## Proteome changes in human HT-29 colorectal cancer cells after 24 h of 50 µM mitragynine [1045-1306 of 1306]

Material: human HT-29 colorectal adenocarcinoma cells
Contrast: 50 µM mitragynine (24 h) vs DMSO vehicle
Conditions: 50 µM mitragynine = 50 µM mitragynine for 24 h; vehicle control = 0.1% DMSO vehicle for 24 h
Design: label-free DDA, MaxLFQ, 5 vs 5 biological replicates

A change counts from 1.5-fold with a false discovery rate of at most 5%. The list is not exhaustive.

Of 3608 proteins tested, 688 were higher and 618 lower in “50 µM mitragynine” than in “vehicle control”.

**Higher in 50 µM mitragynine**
gene,accession,factor,replicates_agreeing
NOP2,P46087,1.7x,5/5
ZNF574,Q6ZN55,1.7x,5/5
ASPSCR1,Q9BZE9,1.7x,5/5
ZNF512,Q96ME7,1.7x,5/5
KHSRP,Q92945,1.7x,5/5
Q59GX9,Q59GX9,1.7x,5/5
SLTM,Q9NWH9,1.7x,5/5
RPL26L1,Q9UNX3,1.7x,5/5
XRCC1,P18887,1.7x,5/5
METTL16,Q86W50,1.7x,5/5
LRATD2,Q96KN1,1.7x,5/5
RPL3,P39023,1.7x,5/5
HEATR5B,Q9P2D3,1.7x,5/5
ZMYND8,Q9ULU4,1.7x,5/5
REPIN1,Q9BWE0,1.7x,5/5
HLA-C,P10321,1.7x,5/5
ZNF629,Q9UEG4,1.7x,5/5
NHSL3,Q9P206,1.7x,5/5
RRP9,O43818,1.7x,5/5
BRD2,P25440,1.7x,5/5
RAD50,Q92878,1.7x,5/5
ABCF1,Q8NE71,1.7x,5/5
SNRNP27,Q8WVK2,1.7x,5/5
ZC3H4,Q9UPT8,1.7x,5/5
EGFR,P00533,1.7x,5/5
SRM,P19623,1.7x,5/5
ZNF622,Q969S3,1.7x,5/5
MRPL51,Q4U2R6,1.7x,5/5
SLC4A2,P04920,1.6x,5/5
ZC3H13,Q5T200,1.6x,5/5
PLSCR1,O15162,1.6x,5/5
PELO,Q9BRX2,1.6x,5/5
FNDC3A,Q9Y2H6,1.6x,5/5
IK,Q13123,1.6x,5/5
EIF5B,O60841,1.6x,5/5
TBC1D15,Q8TC07,1.6x,5/5
DHCR7,Q9UBM7,1.6x,5/5
EPHB4,P54760,1.6x,5/5
TMEM54,Q969K7,1.6x,3/3
CDIPT,O14735,1.6x,5/5
SRCAP,Q6ZRS2,1.6x,5/5
USP8,P40818,1.6x,5/5
CANT1,Q8WVQ1,1.6x,5/5
FXR1,P51114,1.6x,5/5
HSPA4L,O95757,1.6x,5/5
TMEM184A,Q6ZMB5,1.6x,5/5
DYNC1LI2,O43237,1.6x,5/5
NAPG,Q99747,1.6x,5/5
SLC7A5,Q01650,1.6x,5/5
GNL2,Q13823,1.6x,5/5
RPL10,P27635,1.6x,5/5
RPS8,P62241,1.6x,5/5
ACIN1,S4R3H4,1.6x,5/5
NOL10,Q9BSC4,1.6x,5/5
HYOU1,Q9Y4L1,1.6x,5/5
LMF2,Q9BU23,1.6x,5/5
RUFY1,Q96T51,1.6x,5/5
SF3B2,Q13435,1.6x,5/5
PRPF40A,O75400,1.6x,5/5
ITCH,Q96J02,1.6x,5/5
SMARCA2,P51531,1.6x,5/5
BUD13,Q9BRD0,1.6x,5/5
SCRIB,Q14160,1.6x,5/5
NCBP3,Q53F19,1.6x,5/5
GPRC5C,Q9NQ84,1.6x,5/5
NUFIP2,Q7Z417,1.6x,5/5
SPIN1,Q9Y657,1.6x,2/2
VPS72,Q15906,1.6x,5/5
VAPA,Q9P0L0,1.6x,5/5
LETMD1,Q6P1Q0,1.6x,5/5
NPM3,O75607,1.6x,5/5
PXN,P49023,1.6x,5/5
CHD1,O14646,1.6x,5/5
PREB,Q9HCU5,1.6x,5/5
CC2D1B,Q5T0F9,1.6x,5/5
CD47,Q08722,1.6x,4/5
STXBP1,P61764,1.6x,5/5
BRD3,Q15059,1.6x,5/5
MPHOSPH10,O00566,1.6x,5/5
SLC30A6,Q6NXT4,1.6x,4/4
AZGP1,P25311,1.6x,5/5
LENG8,Q96PV6,1.6x,5/5
SMNDC1,O75940,1.6x,5/5
ORMDL2,Q53FV1,1.6x,5/5
BYSL,Q13895,1.6x,5/5
ZMYND11,Q15326,1.6x,5/5
KLC4,Q9NSK0,1.6x,5/5
WDR46,O15213,1.6x,5/5
Q59GW5,Q59GW5,1.6x,5/5
MRPS15,P82914,1.6x,5/5
TACO1,Q9BSH4,1.6x,5/5
MRPS5,P82675,1.6x,5/5
AASDHPPT,Q9NRN7,1.6x,5/5
RPL15,P61313,1.6x,5/5
SZRD1,Q7Z422,1.6x,5/5
STXBP3,O00186,1.6x,5/5
HSPA5,P11021,1.6x,5/5
TOR1AIP1,Q5JTV8,1.6x,5/5
LCN2,P80188,1.6x,5/5
EIF2S2,P20042,1.6x,5/5
SEC11C,Q9BY50,1.6x,5/5
GTPBP1,O00178,1.6x,5/5
COBLL1,Q53SF7,1.6x,5/5
LRRFIP1,Q32MZ4,1.6x,5/5
CSTF1,Q05048,1.6x,5/5
SAMHD1,Q9Y3Z3,1.6x,5/5
SLC33A1,O00400,1.6x,5/5
WIPF2,Q8TF74,1.6x,5/5
PLEKHA6,Q9Y2H5,1.6x,5/5
PTPRK,Q15262,1.6x,5/5
ILF3,Q12906,1.6x,5/5
LASP1,Q14847,1.6x,5/5
GCNT3,O95395,1.6x,5/5
SNRPF,P62306,1.6x,5/5
PDE3B,Q13370,1.6x,5/5
SNX6,Q9UNH7,1.6x,5/5
PRP4K,Q13523,1.6x,5/5
GAK,O14976,1.6x,5/5
SPATS2L,Q9NUQ6,1.6x,5/5
ZC3HAV1,Q7Z2W4,1.6x,5/5
SF3A1,Q15459,1.6x,5/5
ZNF22,P17026,1.6x,5/5
POP1,Q96F88,1.6x,5/5
TCF20,Q9UGU0,1.6x,5/5
HNRNPA3,P51991,1.6x,5/5
EMG1,Q92979,1.6x,5/5
XPC,Q01831,1.6x,5/5
B7Z532,B7Z532,1.6x,5/5
RPL31,P62899,1.5x,5/5
B4GALT7,Q9UBV7,1.5x,5/5
ZNF346,Q9UL40,1.5x,5/5
WDR33,Q9C0J8,1.5x,5/5
KPNA1,P52294,1.5x,5/5
TMEM45B,Q96B21,1.5x,5/5
MRPL14,Q6P1L8,1.5x,5/5
ALDH3A2,P51648,1.5x,5/5
TMEM209,Q96SK2,1.5x,5/5
CCDC9,Q9Y3X0,1.5x,5/5
ALG10,Q5BKT4,1.5x,5/5
RAB12,A0A3B3ITT1,1.5x,5/5
EIF4G2,P78344,1.5x,5/5
TAF6,P49848,1.5x,5/5
VCPIP1,Q96JH7,1.5x,5/5
IFITM1,P13164,1.5x,5/5
ZNF207,O43670,1.5x,5/5
H1-0,P07305,1.5x,5/5
SMAD3,P84022,1.5x,5/5
ZFPL1,O95159,1.5x,5/5
TM9SF4,Q92544,1.5x,5/5
H1-2,P16403,1.5x,5/5
GET3,O43681,1.5x,5/5
GPD2,P43304,1.5x,5/5
LIMA1,Q9UHB6,1.5x,5/5
LOXL4,Q96JB6,1.5x,5/5
UTP23,Q9BRU9,1.5x,5/5
RANBP1,P43487,1.5x,5/5
RMDN3,Q96TC7,1.5x,5/5
RPL23,P62829,1.5x,5/5
PLD3,Q8IV08,1.5x,5/5
CASP7,P55210,1.5x,5/5
OS9,Q13438,1.5x,5/5
ITGB1,P05556,1.5x,5/5
YBX3,P16989,1.5x,5/5
MX1,P20591,1.5x,5/5
MFAP1,P55081,1.5x,5/5
LMNA,P02545,1.5x,5/5
GCLC,P48506,1.5x,5/5
HKDC1,Q2TB90,1.5x,5/5
TMC5,Q6UXY8,1.5x,5/5
HACD3,Q9P035,1.5x,5/5
NHERF2,Q15599,1.5x,5/5
BAZ1A,Q9NRL2,1.5x,5/5
CHERP,Q8IWX8,1.5x,5/5
BET1,O15155,1.5x,5/5
NSF,P46459,1.5x,5/5
TNPO1,Q92973,1.5x,5/5
COPE,O14579,1.5x,5/5
RRP8,O43159,1.5x,5/5
FHL2,Q14192,1.5x,5/5
FUBP3,Q96I24,1.5x,5/5
YIPF6,Q96EC8,1.5x,5/5
RIC8A,Q9NPQ8,1.5x,5/5
SLC45A4,Q5BKX6,1.5x,5/5
KDM3B,Q7LBC6,1.5x,5/5
RBM10,P98175,1.5x,5/5
TERF2,Q15554,1.5x,5/5
TRIP12,Q14669,1.5x,5/5
RSL1D1,O76021,1.5x,5/5
H2BC20P,Q6DN03,1.5x,5/5
ATP11B,Q9Y2G3,1.5x,5/5
IFIT1,P09914,1.5x,5/5
YLPM1,P49750,1.5x,5/5

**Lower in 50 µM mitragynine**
symbol,protein_id,factor,replicates_agreeing
MT-ND1,P03886,1.6x,5/5
VPS26A,O75436,1.5x,5/5
XRCC6,P12956,1.5x,5/5
ALDH4A1,P30038,1.5x,5/5
EMC10,Q5UCC4,1.5x,5/5
RXRA,P19793,1.5x,5/5
CYC1,P08574,1.5x,5/5
MRPL18,Q9H0U6,1.5x,5/5
RPS28,P62857,1.5x,5/5
EIF3A,Q14152,1.5x,5/5
MIPEP,Q99797,1.5x,5/5
GFM1,Q96RP9,1.5x,5/5
ARPC1B,O15143,1.5x,5/5
LDHB,P07195,1.5x,5/5
FNBP1L,Q5T0N5,1.5x,5/5
NDUFC2,O95298,1.5x,5/5
SLC25A15,Q9Y619,1.5x,5/5
GDI2,P50395,1.5x,5/5
COASY,Q13057,1.5x,5/5
C8orf82,Q6P1X6,1.5x,5/5
TRIM28,Q13263,1.5x,5/5
SFXN4,Q6P4A7,1.5x,5/5
PPP5C,P53041,1.5x,5/5
MRPL37,Q9BZE1,1.5x,5/5
IBA57,Q5T440,1.5x,5/5
ANXA10,Q9UJ72,1.5x,5/5
GTF2F2,P13984,1.5x,5/5
ADRA2A,P08913,1.5x,5/5
ECHS1,P30084,1.5x,5/5
ANKHD1,Q8IWZ3,1.5x,5/5
THNSL1,Q8IYQ7,1.5x,5/5
TRRAP,F2Z2U4,1.5x,5/5
DHRS7B,Q6IAN0,1.5x,5/5
BUD23,O43709,1.5x,5/5
LANCL1,O43813,1.5x,5/5
SNRNP200,O75643,1.5x,5/5
SPCS2,Q15005,1.5x,5/5
CRABP2,P29373,1.5x,5/5
PHB1,P35232,1.5x,5/5
TNS3,Q68CZ2,1.5x,5/5
IPO8,O15397,1.5x,2/2
SSRP1,Q08945,1.5x,5/5
POGLUT1,Q8NBL1,1.5x,5/5
RAB21,Q9UL25,1.5x,5/5
RAB29,O14966,1.5x,5/5
CYRIB,Q9NUQ9,1.5x,5/5
ERGIC1,Q969X5,1.5x,5/5
CYP20A1,Q6UW02,1.5x,5/5
KAT7,O95251,1.5x,5/5
FAR2,Q96K12,1.5x,5/5
BUB3,O43684,1.5x,5/5
PTGES2,Q9H7Z7,1.5x,5/5
RECQL,P46063,1.5x,5/5
KARS1,Q15046,1.5x,5/5
VIL1,P09327,1.5x,5/5
RAB3D,O95716,1.5x,5/5
POLE3,Q9NRF9,1.5x,5/5
DNAJC13,O75165,1.5x,5/5
ATAD3A,Q9NVI7,1.5x,5/5
CHMP5,Q9NZZ3,1.5x,5/5
GMDS,O60547,1.5x,5/5
ARPC3,O15145,1.5x,5/5
NIPA1,Q7RTP0,1.5x,5/5
MCU,Q8NE86,1.5x,5/5
DNAJC11,Q9NVH1,1.5x,5/5
POLRMT,O00411,1.5x,5/5
UQCRC2,P22695,1.5x,5/5
CD151,P48509,1.5x,5/5
PSMD4,P55036,1.5x,5/5
FN3KRP,Q9HA64,1.5x,5/5